## TG 16:0_16:0_23:1

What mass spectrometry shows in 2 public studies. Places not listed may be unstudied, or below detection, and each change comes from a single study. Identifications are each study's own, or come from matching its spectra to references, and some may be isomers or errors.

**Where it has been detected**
superior frontal grey matter (Homo sapiens) [1 study]
superior frontal white matter (Homo sapiens) [1 study]
superior parietal grey matter (Homo sapiens) [1 study]
superior parietal white matter (Homo sapiens) [1 study]
MIA PaCa-2 cells (Homo sapiens) [1 study]